## Mus musculus Gm20425 Predicted gene 20425

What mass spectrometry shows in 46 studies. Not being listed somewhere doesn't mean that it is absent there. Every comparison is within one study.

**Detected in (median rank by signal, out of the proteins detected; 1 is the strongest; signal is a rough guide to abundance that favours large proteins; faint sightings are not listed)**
• back skin	rank 17 of 3600 (1 study)
• forepaw	rank 37 of 3500 (1 study)
• muscle	rank 53 of 3500 (1 study)
• rectus femoris muscle	rank 47 of 2700 (1 study)
• heart infarct border zone	rank 83 of 2900 (1 study)
• tendon	rank 98 of 2300 (1 study)
• kidney (Mus musculus with Mouse kidney parvovirus)	rank 98 of 2100 (1 study)
• neocortex	rank 160 of 5100 (1 study)
• peritoneal exudate cells	rank 170 of 4700 (1 study)
• triceps brachii muscle	rank 140 of 2000 (1 study)
• NSC-34 cells	rank 250 of 6300 (1 study)
• posterior presomitic mesoderm	rank 290 of 7400 (1 study)
• peritoneal macrophages	rank 310 of 6800 (1 study)
• plantaris muscle	rank 71 of 300 (1 study)
• liver endothelial cells	rank 270 of 4100 (1 study)
• cortical astrocytes	rank 350 of 6500 (1 study)
• liver sinusoidal endothelial cells	rank 360 of 6500 (1 study)
• anterior presomitic mesoderm	rank 420 of 7500 (1 study)
• N9 microglia	rank 410 of 6300 (1 study)
• somites	rank 460 of 7500 (1 study)
• peritoneal mast cells	rank 430 of 4700 (1 study)
• embryo	rank 510 of 5700 (1 study)
• skeletal muscle fibers	rank 310 of 1800 (1 study)
• lung neutrophils	rank 480 of 4000 (2 studies, 410 to 560)
• B16 cells	rank 600 of 5600 (1 study)
• splenic red pulp macrophages	rank 650 of 6400 (1 study)
• head	rank 640 of 5800 (1 study)
• Purkinje cells	rank 500 of 2600 (1 study)
• bone marrow neutrophils	rank 600 of 3400 (1 study)
• reprogrammed hepatocytes	rank 640 of 3800 (1 study)
• blood progenitor cells	rank 1100 of 8300 (1 study)
• right ventricle	rank 750 of 3600 (2 studies, 67 to 1400)
• preCFU-E bone marrow progenitors	rank 930 of 4400 (1 study)
• MH22a cells	rank 1300 of 6300 (1 study)
• Th17 cells	rank 1300 of 6000 (1 study)
• preosteoclasts	rank 1300 of 5600 (1 study)
• preMegE bone marrow progenitors	rank 1200 of 4200 (1 study)
• MIN6 cells	rank 1000 of 3000 (1 study)
• bone marrow monocytes	rank 1200 of 4100 (1 study)
• AML12 cells	rank 1200 of 3700 (1 study)
• AML cells	rank 1600 of 5600 (1 study)
• LLC cells	rank 1700 of 5500 (1 study)
• cortico-hippocampal neurons	rank 1500 of 4000 (1 study)
• spleen T cells	rank 1500 of 3300 (1 study)
• olfactory bulb	rank 1700 of 3600 (1 study)
• lineage-negative bone marrow cells	rank 1900 of 4000 (1 study)

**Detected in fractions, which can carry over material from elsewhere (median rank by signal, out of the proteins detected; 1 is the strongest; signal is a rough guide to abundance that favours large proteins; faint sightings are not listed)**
• pancreas, soluble fraction	rank 84 of 4000 (1 study)
• adipocytes, extracellular vesicles	rank 72 of 1800 (1 study)
• testis, extracellular vesicles	rank 99 of 500 (1 study)
• neocortex, polysomes	rank 390 of 2000 (1 study)
• liver, mitochondria	rank 430 of 2000 (1 study)
• neocortex, 80S ribosomes	rank 480 of 2200 (1 study)

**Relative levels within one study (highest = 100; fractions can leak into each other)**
• liver 100, kidney 37, brain 33

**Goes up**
• aged vs postnatal day 25, in brain of mice: 1.7× (n=3)
• Mfn2 knockout vs control, at 8 weeks, in YFP-high sorted Purkinje neurons of mice: 2.5× (n=3)

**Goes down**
• beta-cell Atg7 knockout vs littermate control, in islets of Langerhans from young adult mice: 1.5× (n=3)

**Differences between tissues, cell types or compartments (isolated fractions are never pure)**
• liver vs brain, in Mus musculus: 3.1× higher (n=2)
• sorted mast cells vs total peritoneal exudate cells, in Mus musculus: 2.3× lower (n=6)

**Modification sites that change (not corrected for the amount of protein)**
• S163 phosphorylation (E9Q035): 450 mOsm/l medium vs 350 mOsm/l control, both at 37 °C, in quiescent primary lung fibroblasts from mice, grown to confluence in culture: 2× lower (n=2)
• S163 phosphorylation (E9Q035): 32 °C vs 37 °C, both in 350 mOsm/l medium, in quiescent primary lung fibroblasts from mice, grown to confluence in culture: 2.3× lower (n=2)
• S916 phosphorylation (E9Q035): human ULK1 re-expression vs vector control, both starved in HBSS, in ULK1/ULK2 double knockout mouse embryonic fibroblasts: 11× higher (n=5)
• S925 phosphorylation (E9Q035): HBSS starvation (1 h) vs fed DMEM, in ULK1-re-expressing cells, in ULK1/ULK2 double knockout mouse embryonic fibroblasts: 1.5× higher (n=5)
• S964 phosphorylation (E9Q035): insulin stimulation vs no insulin, both untreated, in 3T3-L1 adipocytes differentiated in culture from fibroblasts: quantified only in control insulin (n=4)